== Rbm5 RNA-binding protein 5 in Rattus norvegicus ==

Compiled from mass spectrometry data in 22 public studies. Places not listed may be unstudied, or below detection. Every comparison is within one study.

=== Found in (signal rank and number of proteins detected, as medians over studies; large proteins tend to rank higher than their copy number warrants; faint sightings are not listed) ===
heart primordium [no. 1300 of 7200 (1 study)]
primitive heart tube [no. 1500 of 7100 (1 study)]
R28 cells [no. 1500 of 4200 (1 study)]
testis [no. 2100 of 5600 (1 study)]
heart ventricle [no. 1400 of 2100 (1 study)]
atrial cardiomyocytes [no. 2100 of 4400 (1 study)]
spleen [no. 1700 of 2600 (1 study)]
right atrium [no. 2600 of 5700 (1 study)]
NR8383 cells [no. 2800 of 6000 (1 study)]
kidney [no. 3200 of 7300 (3 studies, 2700 to 5300)]
INS-1 832/13 cells [no. 2200 of 3200 (1 study)]
RCS cells [no. 2300 of 3400 (1 study)]
lung [no. 3700 of 7600 (2 studies, 2300 to 5000)]
thymus [no. 2600 of 3800 (1 study)]
left ventricle [no. 3200 of 5400 (1 study)]
bone marrow mesenchymal stromal cells [no. 3700 of 7300 (1 study)]
left atrium [no. 3300 of 5600 (1 study)]
cerebellum molecular layer [no. 3200 of 5100 (1 study)]
submandibular gland [no. 3100 of 4700 (1 study)]
heart [no. 4100 of 6700 (1 study)]
INS-1E cells [no. 5100 of 10000 (1 study)]
neurointermediate lobe of pituitary [no. 4600 of 6800 (1 study)]

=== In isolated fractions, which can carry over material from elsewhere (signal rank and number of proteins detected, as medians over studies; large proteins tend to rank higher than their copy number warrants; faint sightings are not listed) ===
INS-1E cells, nucleus [no. 1300 of 9300 (1 study)]

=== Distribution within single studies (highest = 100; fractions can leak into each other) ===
testis 100, lung 81, kidney 49, skeletal muscle 28
fractions of INS-1E cells: nucleus 100, membranes 10, whole 9, cytoplasm 5

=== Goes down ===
thapsigargin 200 nM (16 h) vs untreated [rat INS-1E insulinoma cells]: 1.4-fold (n=2)
thapsigargin 200 nM (24 h) vs untreated [rat INS-1E insulinoma cells]: 1.4-fold (n=2)

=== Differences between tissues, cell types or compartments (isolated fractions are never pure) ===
cytoplasm vs total lysate [Rattus norvegicus INS-1E cells]: 2.7-fold lower (n=3)
nucleus vs total lysate [Rattus norvegicus INS-1E cells]: 10-fold higher (n=3)
lung vs kidney [Rattus norvegicus]: 1.5-fold higher (n=4)
testis vs kidney [Rattus norvegicus]: 2.1-fold higher (n=4)

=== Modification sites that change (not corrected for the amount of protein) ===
S621 phosphorylation (B2GV05): aripiprazole vs untreated [differentiated rat L6 myotubes]: 3.8-fold lower (n=4)